Snx32, Sorting nexin, Rattus norvegicus [F1LU14]

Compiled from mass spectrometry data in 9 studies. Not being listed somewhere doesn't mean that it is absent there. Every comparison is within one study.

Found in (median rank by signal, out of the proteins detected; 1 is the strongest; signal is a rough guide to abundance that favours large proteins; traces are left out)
* neurointermediate lobe of pituitary; #3800 of 7400 (2 studies, 3500 to 4100)
* frontal cortex; #3400 of 5800 (2 studies, 2500 to 4300)
* spinal cord; #4300 of 7100 (1 study)
* hippocampus; #4800 of 8500 (2 studies, 4400 to 5200)
* INS-1E cells; #6400 of 10000 (1 study)

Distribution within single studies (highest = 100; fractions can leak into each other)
* fractions of INS-1E cells: cytoplasm 100, whole 13

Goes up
* thapsigargin 200 nM (16 h) vs untreated — rat INS-1E insulinoma cells — 2.4× (n=2)
* thapsigargin 200 nM (24 h) vs untreated — rat INS-1E insulinoma cells — 2.7× (n=2)

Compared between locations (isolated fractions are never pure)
* cytoplasm vs total lysate — Rattus norvegicus INS-1E cells — 4× higher (n=3)